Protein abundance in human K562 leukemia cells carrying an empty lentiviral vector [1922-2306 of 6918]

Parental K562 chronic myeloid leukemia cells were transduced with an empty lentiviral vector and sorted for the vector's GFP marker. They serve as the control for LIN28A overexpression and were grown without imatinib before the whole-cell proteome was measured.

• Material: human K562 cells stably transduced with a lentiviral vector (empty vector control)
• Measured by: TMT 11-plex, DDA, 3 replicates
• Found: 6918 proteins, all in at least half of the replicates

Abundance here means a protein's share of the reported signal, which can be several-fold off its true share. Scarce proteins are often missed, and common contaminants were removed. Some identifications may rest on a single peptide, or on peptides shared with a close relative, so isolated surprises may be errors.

1922. ARHGAP1, Rho GTPase-activating protein 1 — 60 ppm
1923. PIGT, GPI-anchor transamidase component PIGT — 60 ppm
1924. HK2, Hexokinase-2 — 60 ppm
1925. PCYOX1, Prenylcysteine oxidase 1 — 60 ppm
1926. ARID1A, AT-rich interactive domain-containing protein 1A — 60 ppm
1927. GPKOW, G-patch domain and KOW motifs-containing protein — 60 ppm
1928. TUBG1, Tubulin gamma-1 chain — 60 ppm
1929. HSPA14, Heat shock 70 kDa protein 14 — 60 ppm
1930. RECQL5, ATP-dependent DNA helicase Q5 — 60 ppm
1931. MRRF, Ribosome-recycling factor, mitochondrial — 60 ppm
1932. TMX3, Protein disulfide-isomerase TMX3 — 60 ppm
1933. TRPV2, Transient receptor potential cation channel subfamily V member 2 — 60 ppm
1934. SCFD1, Sec1 family domain-containing protein 1 — 60 ppm
1935. NUBP1, Cytosolic Fe-S cluster assembly factor NUBP1 — 60 ppm
1936. POGK, Pogo transposable element with KRAB domain — 60 ppm
1937. SLC25A19, Mitochondrial thiamine pyrophosphate carrier — 60 ppm
1938. ANXA3, Annexin A3 — 60 ppm
1939. ABCB7, Iron-sulfur clusters transporter ABCB7, mitochondrial — 60 ppm
1940. STRBP, Spermatid perinuclear RNA-binding protein — 60 ppm
1941. NUCB1, Nucleobindin-1 — 60 ppm
1942. CDC45, Cell division control protein 45 homolog — 60 ppm
1943. ARL3, ADP-ribosylation factor-like protein 3 — 59 ppm
1944. RBBP7, Histone-binding protein RBBP7 — 59 ppm
1945. EXOSC8, Exosome complex component RRP43 — 59 ppm
1946. SIN3A, Paired amphipathic helix protein Sin3a — 59 ppm
1947. FIS1, Mitochondrial fission 1 protein — 59 ppm
1948. MRPL3, Large ribosomal subunit protein uL3m — 59 ppm
1949. DNAJA3, DnaJ homolog subfamily A member 3, mitochondrial — 59 ppm
1950. DNPEP, Aspartyl aminopeptidase — 59 ppm
1951. PDXP, Chronophin — 59 ppm
1952. MORF4L1, Mortality factor 4-like protein 1 — 59 ppm
1953. HSDL2, Hydroxysteroid dehydrogenase-like protein 2 — 59 ppm
1954. MCMBP, Mini-chromosome maintenance complex-binding protein — 59 ppm
1955. NMI, N-myc-interactor — 59 ppm
1956. AFDN, Afadin — 59 ppm
1957. PPP1R7, Protein phosphatase 1 regulatory subunit 7 — 59 ppm
1958. CRTAP, Cartilage-associated protein — 59 ppm
1959. FHOD1, FH1/FH2 domain-containing protein 1 — 59 ppm
1960. CTPS2, CTP synthase 2 — 59 ppm
1961. SEPTIN8, Septin-8 — 59 ppm
1962. TMEM109, Voltage-gated monoatomic cation channel TMEM109 — 58 ppm
1963. GLS, Glutaminase kidney isoform, mitochondrial — 58 ppm
1964. MMS19, MMS19 nucleotide excision repair protein homolog — 58 ppm
1965. P3H1, Prolyl 3-hydroxylase 1 — 58 ppm
1966. NSA2, Ribosome biogenesis protein NSA2 homolog — 58 ppm
1967. STUB1, E3 ubiquitin-protein ligase CHIP — 58 ppm
1968. H2AZ1, Histone H2A.Z — 58 ppm
1969. RPIA, Ribose-5-phosphate isomerase — 58 ppm
1970. NDUFS7, NADH dehydrogenase [ubiquinone] iron-sulfur protein 7, mitochondrial — 58 ppm
1971. PPP1R10, Serine/threonine-protein phosphatase 1 regulatory subunit 10 — 58 ppm
1972. STAT5B, Signal transducer and activator of transcription 5B — 58 ppm
1973. NELFCD, Negative elongation factor C/D — 58 ppm
1974. DHX8, ATP-dependent RNA helicase DHX8 — 58 ppm
1975. TOR1AIP1, Torsin-1A-interacting protein 1 — 58 ppm
1976. MRPS17, Small ribosomal subunit protein uS17m — 58 ppm
1977. PUM1, Pumilio homolog 1 — 58 ppm
1978. MAGEB1, Melanoma-associated antigen B1 — 58 ppm
1979. SEPTIN11, Septin-11 — 58 ppm
1980. BMS1, Ribosome biogenesis protein BMS1 homolog — 58 ppm
1981. TBCD, Tubulin-specific chaperone D — 58 ppm
1982. ARID3A, AT-rich interactive domain-containing protein 3A — 58 ppm
1983. POLRMT, DNA-directed RNA polymerase, mitochondrial — 58 ppm
1984. QNG1, Queuosine 5'-phosphate N-glycosylase/hydrolase — 58 ppm
1985. ATP2B4, Plasma membrane calcium-transporting ATPase 4 — 57 ppm
1986. PTMA, Prothymosin alpha — 57 ppm
1987. CUL4A, Cullin-4A — 57 ppm
1988. POLR2L, DNA-directed RNA polymerases I, II, and III subunit RPABC5 — 57 ppm
1989. CCDC91, Coiled-coil domain-containing protein 91 — 57 ppm
1990. MAK16, Protein MAK16 homolog — 57 ppm
1991. PPP1R14B, Protein phosphatase 1 regulatory subunit 14B — 57 ppm
1992. CDC27, Cell division cycle protein 27 homolog — 57 ppm
1993. POLDIP3, Polymerase delta-interacting protein 3 — 57 ppm
1994. TWF2, Twinfilin-2 — 57 ppm
1995. NUDT4, Diphosphoinositol polyphosphate phosphohydrolase 2 — 57 ppm
1996. OTUD4, OTU domain-containing protein 4 — 57 ppm
1997. GNS, N-acetylglucosamine-6-sulfatase — 57 ppm
1998. PARN, Poly(A)-specific ribonuclease PARN — 57 ppm
1999. ME2, NAD-dependent malic enzyme, mitochondrial — 57 ppm
2000. PRKAA1, 5'-AMP-activated protein kinase catalytic subunit alpha-1 — 57 ppm
2001. USP17L5, Ubiquitin carboxyl-terminal hydrolase 17-like protein 5 — 57 ppm
2002. PBDC1, Protein PBDC1 — 57 ppm
2003. GDI1, Rab GDP dissociation inhibitor alpha — 57 ppm
2004. MTHFD1L, Monofunctional C1-tetrahydrofolate synthase, mitochondrial — 57 ppm
2005. PLOD1, Procollagen-lysine,2-oxoglutarate 5-dioxygenase 1 — 57 ppm
2006. UBE2G1, Ubiquitin-conjugating enzyme E2 G1 — 57 ppm
2007. DCTD, Deoxycytidylate deaminase — 57 ppm
2008. NOP53, Ribosome biogenesis protein NOP53 — 57 ppm
2009. RNMT, mRNA cap guanine-N(7) methyltransferase — 57 ppm
2010. MRPS7, Small ribosomal subunit protein uS7m — 57 ppm
2011. IGBP1, Immunoglobulin-binding protein 1 — 56 ppm
2012. RANBP3, Ran-binding protein 3 — 56 ppm
2013. RNF2, E3 ubiquitin-protein ligase RING2 — 56 ppm
2014. CAPNS1, Calpain small subunit 1 — 56 ppm
2015. GOLGA2, Golgin subfamily A member 2 — 56 ppm
2016. ILKAP, Integrin-linked kinase-associated serine/threonine phosphatase 2C — 56 ppm
2017. HEXA, Beta-hexosaminidase subunit alpha — 56 ppm
2018. NUF2, Kinetochore protein Nuf2 — 56 ppm
2019. XRCC1, DNA repair protein XRCC1 — 56 ppm
2020. AFG2A, ATPase family gene 2 protein homolog A — 56 ppm
2021. DDX41, Probable ATP-dependent RNA helicase DDX41 — 56 ppm
2022. MAIP1, m-AAA protease-interacting protein 1, mitochondrial — 56 ppm
2023. NCSTN, Nicastrin — 56 ppm
2024. HDAC6, Protein deacetylase HDAC6 — 56 ppm
2025. RELA, Transcription factor p65 — 56 ppm
2026. PEX19, Peroxisomal biogenesis factor 19 — 56 ppm
2027. ADI1, Acireductone dioxygenase — 56 ppm
2028. NIPSNAP1, Protein NipSnap homolog 1 — 56 ppm
2029. ZMYND8, MYND-type zinc finger-containing chromatin reader ZMYND8 — 56 ppm
2030. CPT2, Carnitine O-palmitoyltransferase 2, mitochondrial — 56 ppm
2031. GGCT, Gamma-glutamylcyclotransferase — 56 ppm
2032. SDF4, 45 kDa calcium-binding protein — 56 ppm
2033. NEMF, Ribosome quality control complex subunit NEMF — 56 ppm
2034. NDUFS6, NADH dehydrogenase [ubiquinone] iron-sulfur protein 6, mitochondrial — 56 ppm
2035. PPP4C, Serine/threonine-protein phosphatase 4 catalytic subunit — 56 ppm
2036. IRF2BP1, Interferon regulatory factor 2-binding protein 1 — 56 ppm
2037. RIC8A, Chaperone Ric-8A — 56 ppm
2038. UPF2, Regulator of nonsense transcripts 2 — 56 ppm
2039. MBNL1, Muscleblind-like protein 1 — 56 ppm
2040. NDC1, Nucleoporin NDC1 — 55 ppm
2041. AP4E1, AP-4 complex subunit epsilon-1 — 55 ppm
2042. NOL6, Nucleolar protein 6 — 55 ppm
2043. RDH13, Retinol dehydrogenase 13 — 55 ppm
2044. USP9X, Ubiquitin carboxyl-terminal hydrolase 9X — 55 ppm
2045. NFYC, Nuclear transcription factor Y subunit gamma — 55 ppm
2046. COA7, Cytochrome c oxidase assembly factor 7 — 55 ppm
2047. TMA16, Translation machinery-associated protein 16 — 55 ppm
2048. CDC34, Ubiquitin-conjugating enzyme E2 R1 — 55 ppm
2049. DRAP1, Dr1-associated corepressor — 55 ppm
2050. H2AC21, Histone H2A type 2-B — 55 ppm
2051. CA1, Carbonic anhydrase 1 — 55 ppm
2052. UTP6, U3 small nucleolar RNA-associated protein 6 homolog — 55 ppm
2053. CLIP1, CAP-Gly domain-containing linker protein 1 — 55 ppm
2054. NAE1, NEDD8-activating enzyme E1 regulatory subunit — 55 ppm
2055. SKIC8, Superkiller complex protein 8 — 55 ppm
2056. FLII, Protein flightless-1 homolog — 55 ppm
2057. COASY, Bifunctional coenzyme A synthase — 55 ppm
2058. NDC80, Kinetochore protein NDC80 homolog — 55 ppm
2059. ZWILCH, Protein zwilch homolog — 55 ppm
2060. NUFIP2, FMR1-interacting protein NUFIP2 — 55 ppm
2061. PTBP3, Polypyrimidine tract-binding protein 3 — 55 ppm
2062. CD151, CD151 antigen — 55 ppm
2063. GTF3C5, General transcription factor 3C polypeptide 5 — 55 ppm
2064. TACC3, Transforming acidic coiled-coil-containing protein 3 — 54 ppm
2065. YY1, Transcriptional repressor protein YY1 — 54 ppm
2066. KLC1, Kinesin light chain 1 — 54 ppm
2067. RBM12B, RNA-binding protein 12B — 54 ppm
2068. MT-ND2, NADH-ubiquinone oxidoreductase chain 2 — 54 ppm
2069. AKAP8, A-kinase anchor protein 8 — 54 ppm
2070. USP47, Ubiquitin carboxyl-terminal hydrolase 47 — 54 ppm
2071. RRP8, Ribosomal RNA-processing protein 8 — 54 ppm
2072. EXOSC5, Exosome complex component RRP46 — 54 ppm
2073. TOE1, Target of EGR1 protein 1 — 54 ppm
2074. TXNDC12, Thioredoxin domain-containing protein 12 — 54 ppm
2075. SEH1L, Nucleoporin SEH1 — 54 ppm
2076. RBBP5, Retinoblastoma-binding protein 5 — 54 ppm
2077. PLEKHF2, Pleckstrin homology domain-containing family F member 2 — 54 ppm
2078. MRPL24, Large ribosomal subunit protein uL24m — 54 ppm
2079. LYRM7, Complex III assembly factor LYRM7 — 54 ppm
2080. RTCA, RNA 3'-terminal phosphate cyclase — 54 ppm
2081. RBM10, RNA-binding protein 10 — 54 ppm
2082. MTCH1, Mitochondrial carrier homolog 1 — 54 ppm
2083. RPS27L, Ribosomal protein eS27-like — 54 ppm
2084. ARMC6, Armadillo repeat-containing protein 6 — 54 ppm
2085. EPS15L1, Epidermal growth factor receptor substrate 15-like 1 — 54 ppm
2086. NAT1, Arylamine N-acetyltransferase 1 — 54 ppm
2087. ACAA2, 3-ketoacyl-CoA thiolase, mitochondrial — 53 ppm
2088. KRTCAP2, Dolichyl-diphosphooligosaccharide--protein glycosyltransferase subunit KCP2 — 53 ppm
2089. CDC73, Parafibromin — 53 ppm
2090. UBE2A, Ubiquitin-conjugating enzyme E2 A — 53 ppm
2091. DBNL, Drebrin-like protein — 53 ppm
2092. RINT1, RAD50-interacting protein 1 — 53 ppm
2093. UBE4B, Ubiquitin conjugation factor E4 B — 53 ppm
2094. REEP5, Receptor expression-enhancing protein 5 — 53 ppm
2095. RABL6, Rab-like protein 6 — 53 ppm
2096. HMOX2, Heme oxygenase 2 — 53 ppm
2097. GMNN, Geminin — 53 ppm
2098. MPST, 3-mercaptopyruvate sulfurtransferase — 53 ppm
2099. NDUFA9, NADH dehydrogenase [ubiquinone] 1 alpha subcomplex subunit 9, mitochondrial — 53 ppm
2100. DDX51, ATP-dependent RNA helicase DDX51 — 53 ppm
2101. EPB41L2, Band 4.1-like protein 2 — 53 ppm
2102. ARPP19, cAMP-regulated phosphoprotein 19 — 53 ppm
2103. ANXA6, Annexin A6 — 53 ppm
2104. DCUN1D5, DCN1-like protein 5 — 53 ppm
2105. WBP2, WW domain-binding protein 2 — 53 ppm
2106. NUP35, Nucleoporin NUP35 — 53 ppm
2107. LIG3, DNA ligase 3 — 53 ppm
2108. DHX29, ATP-dependent RNA helicase DHX29 — 53 ppm
2109. AMPD2, AMP deaminase 2 — 53 ppm
2110. RB1, Retinoblastoma-associated protein — 53 ppm
2111. GTF3C4, General transcription factor 3C polypeptide 4 — 53 ppm
2112. ARL2, ADP-ribosylation factor-like protein 2 — 53 ppm
2113. ANAPC1, Anaphase-promoting complex subunit 1 — 53 ppm
2114. TMEM70, Transmembrane protein 70, mitochondrial — 53 ppm
2115. NDUFA5, NADH dehydrogenase [ubiquinone] 1 alpha subcomplex subunit 5 — 53 ppm
2116. ALDH4A1, Delta-1-pyrroline-5-carboxylate dehydrogenase, mitochondrial — 53 ppm
2117. MRPL10, Large ribosomal subunit protein uL10m — 52 ppm
2118. PTER, N-acetyltaurine hydrolase — 52 ppm
2119. PDIA5, Protein disulfide-isomerase A5 — 52 ppm
2120. NUP88, Nuclear pore complex protein Nup88 — 52 ppm
2121. POLR2C, DNA-directed RNA polymerase II subunit RPB3 — 52 ppm
2122. ERCC2, General transcription and DNA repair factor IIH helicase subunit XPD — 52 ppm
2123. GATA1, Erythroid transcription factor — 52 ppm
2124. RCL1, RNA 3'-terminal phosphate cyclase-like protein — 52 ppm
2125. OSBPL8, Oxysterol-binding protein-related protein 8 — 52 ppm
2126. LIN52, Protein lin-52 homolog — 52 ppm
2127. PLCB3, 1-phosphatidylinositol 4,5-bisphosphate phosphodiesterase beta-3 — 52 ppm
2128. MORC3, MORC family CW-type zinc finger protein 3 — 52 ppm
2129. DSC2, Desmocollin-2 — 52 ppm
2130. CIAO1, Probable cytosolic iron-sulfur protein assembly protein CIAO1 — 52 ppm
2131. NPLOC4, Nuclear protein localization protein 4 homolog — 52 ppm
2132. PXN, Paxillin — 52 ppm
2133. ARPC5L, Actin-related protein 2/3 complex subunit 5-like protein — 52 ppm
2134. MTX2, Metaxin-2 — 52 ppm
2135. PCNP, PEST proteolytic signal-containing nuclear protein — 51 ppm
2136. SEC24A, Protein transport protein Sec24A — 51 ppm
2137. NDUFA7, NADH dehydrogenase [ubiquinone] 1 alpha subcomplex subunit 7 — 51 ppm
2138. GM2A, Ganglioside GM2 activator — 51 ppm
2139. AKAP8L, A-kinase anchor protein 8-like — 51 ppm
2140. AKT1, RAC-alpha serine/threonine-protein kinase — 51 ppm
2141. UCHL3, Ubiquitin carboxyl-terminal hydrolase isozyme L3 — 51 ppm
2142. GPAA1, GPI-anchor transamidase component GPAA1 — 51 ppm
2143. PWP1, Periodic tryptophan protein 1 homolog — 51 ppm
2144. TMEM30A, Cell cycle control protein 50A — 51 ppm
2145. KIFBP, KIF-binding protein — 51 ppm
2146. RAF1, RAF proto-oncogene serine/threonine-protein kinase — 51 ppm
2147. DDX10, Probable ATP-dependent RNA helicase DDX10 — 51 ppm
2148. ATP2A3, Sarcoplasmic/endoplasmic reticulum calcium ATPase 3 — 51 ppm
2149. OCIAD1, OCIA domain-containing protein 1 — 51 ppm
2150. PEF1, Peflin — 51 ppm
2151. CCS, Copper chaperone for superoxide dismutase — 51 ppm
2152. VPS33A, Vacuolar protein sorting-associated protein 33A — 51 ppm
2153. TFG, Protein TFG — 51 ppm
2154. ABCF3, ATP-binding cassette sub-family F member 3 — 51 ppm
2155. NIPSNAP3A, Protein NipSnap homolog 3A — 51 ppm
2156. VPS4B, Vacuolar protein sorting-associated protein 4B — 51 ppm
2157. STT3B, Dolichyl-diphosphooligosaccharide--protein glycosyltransferase subunit STT3B — 51 ppm
2158. SDSL, Serine dehydratase-like — 51 ppm
2159. DCUN1D1, DCN1-like protein 1 — 51 ppm
2160. TATDN1, Deoxyribonuclease TATDN1 — 51 ppm
2161. CBR1, Carbonyl reductase [NADPH] 1 — 51 ppm
2162. ELP2, Elongator complex protein 2 — 50 ppm
2163. PEPD, Xaa-Pro dipeptidase — 50 ppm
2164. SUPT6H, Transcription elongation factor SPT6 — 50 ppm
2165. ABHD16A, Phosphatidylserine lipase ABHD16A — 50 ppm
2166. ESF1, ESF1 homolog — 50 ppm
2167. HCLS1, Hematopoietic lineage cell-specific protein — 50 ppm
2168. NDUFA2, NADH dehydrogenase [ubiquinone] 1 alpha subcomplex subunit 2 — 50 ppm
2169. AAMP, Angio-associated migratory cell protein — 50 ppm
2170. DCPS, m7GpppX diphosphatase — 50 ppm
2171. FCGR2A, Low affinity immunoglobulin gamma Fc region receptor II-a — 50 ppm
2172. ANAPC5, Anaphase-promoting complex subunit 5 — 50 ppm
2173. PAF1, RNA polymerase II-associated factor 1 homolog — 50 ppm
2174. MTPN, Myotrophin — 50 ppm
2175. POLDIP2, Polymerase delta-interacting protein 2 — 50 ppm
2176. CPPED1, Serine/threonine-protein phosphatase CPPED1 — 50 ppm
2177. PLEKHM2, Pleckstrin homology domain-containing family M member 2 — 50 ppm
2178. TM9SF3, Transmembrane 9 superfamily member 3 — 50 ppm
2179. AHCTF1, Protein ELYS — 50 ppm
2180. GPD2, Glycerol-3-phosphate dehydrogenase, mitochondrial — 50 ppm
2181. MRPL39, Large ribosomal subunit protein mL39 — 50 ppm
2182. CAPZA2, F-actin-capping protein subunit alpha-2 — 50 ppm
2183. ACBD6, Acyl-CoA-binding domain-containing protein 6 — 50 ppm
2184. INTS3, Integrator complex subunit 3 — 50 ppm
2185. SNX1, Sorting nexin-1 — 50 ppm
2186. PQBP1, Polyglutamine-binding protein 1 — 50 ppm
2187. PAFAH1B2, Platelet-activating factor acetylhydrolase IB subunit alpha2 — 50 ppm
2188. COPS7B, COP9 signalosome complex subunit 7b — 50 ppm
2189. BAZ1A, Bromodomain adjacent to zinc finger domain protein 1A — 50 ppm
2190. GGH, Gamma-glutamyl hydrolase — 50 ppm
2191. RFC3, Replication factor C subunit 3 — 50 ppm
2192. GTSF1, Gametocyte-specific factor 1 — 50 ppm
2193. GTPBP1, GTP-binding protein 1 — 49 ppm
2194. SLC25A11, Mitochondrial 2-oxoglutarate/malate carrier protein — 49 ppm
2195. VAC14, Protein VAC14 homolog — 49 ppm
2196. NDUFAF4, NADH dehydrogenase [ubiquinone] 1 alpha subcomplex assembly factor 4 — 49 ppm
2197. LRPAP1, Alpha-2-macroglobulin receptor-associated protein — 49 ppm
2198. NRAS, GTPase NRas — 49 ppm
2199. WDHD1, WD repeat and HMG-box DNA-binding protein 1 — 49 ppm
2200. CLCC1, Chloride channel CLIC-like protein 1 — 49 ppm
2201. DERL1, Derlin-1 — 49 ppm
2202. HEBP2, Heme-binding protein 2 — 49 ppm
2203. TNFRSF1B, Tumor necrosis factor receptor superfamily member 1B — 49 ppm
2204. LPCAT1, Lysophosphatidylcholine acyltransferase 1 — 49 ppm
2205. INTS7, Integrator complex subunit 7 — 49 ppm
2206. ASCC3, Activating signal cointegrator 1 complex subunit 3 — 49 ppm
2207. NLE1, Notchless protein homolog 1 — 49 ppm
2208. CLINT1, Clathrin interactor 1 — 49 ppm
2209. DBN1, Drebrin — 49 ppm
2210. UBE3A, Ubiquitin-protein ligase E3A — 49 ppm
2211. SSX1, Protein SSX1 — 49 ppm
2212. MMTAG2, Multiple myeloma tumor-associated protein 2 — 49 ppm
2213. PEX14, Peroxisomal membrane protein PEX14 — 49 ppm
2214. PIP4K2A, Phosphatidylinositol 5-phosphate 4-kinase type-2 alpha — 49 ppm
2215. STX12, Syntaxin-12 — 48 ppm
2216. SLC27A4, Long-chain fatty acid transport protein 4 — 48 ppm
2217. TRIR, Telomerase RNA component interacting RNase — 48 ppm
2218. HAT1, Histone acetyltransferase type B catalytic subunit — 48 ppm
2219. SLC38A1, Sodium-coupled neutral amino acid symporter 1 — 48 ppm
2220. EWSR1, RNA-binding protein EWS — 48 ppm
2221. OTULIN, Ubiquitin thioesterase otulin — 48 ppm
2222. ABHD14B, Putative protein-lysine deacylase ABHD14B — 48 ppm
2223. GOPC, Golgi-associated PDZ and coiled-coil motif-containing protein — 48 ppm
2224. PRKAR2B, cAMP-dependent protein kinase type II-beta regulatory subunit — 48 ppm
2225. LIMS1, LIM and senescent cell antigen-like-containing domain protein 1 — 48 ppm
2226. RAB3GAP1, Rab3 GTPase-activating protein catalytic subunit — 48 ppm
2227. RHOC, Rho-related GTP-binding protein RhoC — 48 ppm
2228. NOA1, Nitric oxide-associated protein 1 — 48 ppm
2229. UBA5, Ubiquitin-like modifier-activating enzyme 5 — 48 ppm
2230. RAB21, Ras-related protein Rab-21 — 48 ppm
2231. ATAD1, Outer mitochondrial transmembrane helix translocase — 48 ppm
2232. PLAA, Phospholipase A-2-activating protein — 48 ppm
2233. MRPL23, Large ribosomal subunit protein uL23m — 48 ppm
2234. RBM26, RNA-binding protein 26 — 48 ppm
2235. EPPK1, Epiplakin — 48 ppm
2236. PDE12, 2',5'-phosphodiesterase 12 — 48 ppm
2237. PI4KA, Phosphatidylinositol 4-kinase alpha — 48 ppm
2238. DCTN1, Dynactin subunit 1 — 48 ppm
2239. CPSF2, Cleavage and polyadenylation specificity factor subunit 2 — 48 ppm
2240. HIC2, Hypermethylated in cancer 2 protein — 48 ppm
2241. GALK2, N-acetylgalactosamine kinase — 48 ppm
2242. SRFBP1, Serum response factor-binding protein 1 — 48 ppm
2243. APMAP, Adipocyte plasma membrane-associated protein — 48 ppm
2244. SKA3, Spindle and kinetochore-associated protein 3 — 47 ppm
2245. URB1, Nucleolar pre-ribosomal-associated protein 1 — 47 ppm
2246. WDR70, WD repeat-containing protein 70 — 47 ppm
2247. UBE4A, Ubiquitin conjugation factor E4 A — 47 ppm
2248. SRC, Proto-oncogene tyrosine-protein kinase Src — 47 ppm
2249. CMTR1, Cap-specific mRNA (nucleoside-2'-O-)-methyltransferase 1 — 47 ppm
2250. ARFGAP1, ADP-ribosylation factor GTPase-activating protein 1 — 47 ppm
2251. MRPL47, Large ribosomal subunit protein uL29m — 47 ppm
2252. CWC15, Spliceosome-associated protein CWC15 homolog — 47 ppm
2253. SQSTM1, Sequestosome-1 — 47 ppm
2254. PLBD2, Putative phospholipase B-like 2 — 47 ppm
2255. SRRM1, Serine/arginine repetitive matrix protein 1 — 47 ppm
2256. EXOC4, Exocyst complex component 4 — 47 ppm
2257. TTI2, TELO2-interacting protein 2 — 47 ppm
2258. PNPO, Pyridoxine-5'-phosphate oxidase — 47 ppm
2259. DYNC1I2, Cytoplasmic dynein 1 intermediate chain 2 — 47 ppm
2260. ACADSB, Short/branched chain specific acyl-CoA dehydrogenase, mitochondrial — 47 ppm
2261. CHD1, Chromodomain-helicase-DNA-binding protein 1 — 47 ppm
2262. DOCK11, Dedicator of cytokinesis protein 11 — 47 ppm
2263. FXN, Frataxin, mitochondrial — 47 ppm
2264. MRPS15, Small ribosomal subunit protein uS15m — 47 ppm
2265. EIF1AX, Eukaryotic translation initiation factor 1A, X-chromosomal — 47 ppm
2266. NUDT12, NAD-capped RNA hydrolase NUDT12 — 47 ppm
2267. KIF4A, Chromosome-associated kinesin KIF4A — 47 ppm
2268. ADD1, Alpha-adducin — 46 ppm
2269. NIT1, Deaminated glutathione amidase — 46 ppm
2270. GID8, Glucose-induced degradation protein 8 homolog — 46 ppm
2271. CLP1, Polyribonucleotide 5'-hydroxyl-kinase Clp1 — 46 ppm
2272. EMC7, Endoplasmic reticulum membrane protein complex subunit 7 — 46 ppm
2273. HNRNPH2, Heterogeneous nuclear ribonucleoprotein H2 — 46 ppm
2274. NDUFB4, NADH dehydrogenase [ubiquinone] 1 beta subcomplex subunit 4 — 46 ppm
2275. SH3GLB1, Endophilin-B1 — 46 ppm
2276. TKFC, Triokinase/FMN cyclase — 46 ppm
2277. UTP3, Something about silencing protein 10 — 46 ppm
2278. SF3B4, Splicing factor 3B subunit 4 — 46 ppm
2279. TMBIM6, Bax inhibitor 1 — 46 ppm
2280. P4HA1, Prolyl 4-hydroxylase subunit alpha-1 — 46 ppm
2281. CDK4, Cyclin-dependent kinase 4 — 46 ppm
2282. MAPKAPK2, MAP kinase-activated protein kinase 2 — 46 ppm
2283. MRPL44, Large ribosomal subunit protein mL44 — 46 ppm
2284. PHC2, Polyhomeotic-like protein 2 — 46 ppm
2285. STAG2, Cohesin subunit SA-2 — 46 ppm
2286. PIGS, GPI-anchor transamidase component PIGS — 46 ppm
2287. ANGPTL1, Angiopoietin-related protein 1 — 46 ppm
2288. NDUFB1, NADH dehydrogenase [ubiquinone] 1 beta subcomplex subunit 1 — 46 ppm
2289. ZNF622, Cytoplasmic 60S subunit biogenesis factor ZNF622 — 46 ppm
2290. ANKHD1, Ankyrin repeat and KH domain-containing protein 1 — 46 ppm
2291. ENO2, Gamma-enolase — 46 ppm
2292. NT5C2, Cytosolic purine 5'-nucleotidase — 46 ppm
2293. NOSTRIN, Nostrin — 46 ppm
2294. NUP85, Nuclear pore complex protein Nup85 — 46 ppm
2295. SRI, Sorcin — 46 ppm
2296. MRPL4, Large ribosomal subunit protein uL4m — 46 ppm
2297. LAMTOR2, Ragulator complex protein LAMTOR2 — 46 ppm
2298. NDUFA13, NADH dehydrogenase [ubiquinone] 1 alpha subcomplex subunit 13 — 46 ppm
2299. ACSS2, Acetyl-coenzyme A synthetase, cytoplasmic — 45 ppm
2300. TRMT112, Multifunctional methyltransferase subunit TRM112-like protein — 45 ppm
2301. GTF2H3, General transcription factor IIH subunit 3 — 45 ppm
2302. CDK5, Cyclin-dependent kinase 5 — 45 ppm
2303. PGRMC2, Membrane-associated progesterone receptor component 2 — 45 ppm
2304. MACF1, Microtubule-actin cross-linking factor 1, isoforms 6/7 — 45 ppm
2305. PPIP5K2, Inositol hexakisphosphate and diphosphoinositol-pentakisphosphate kinase 2 — 45 ppm
2306. MRI1, Methylthioribose-1-phosphate isomerase — 45 ppm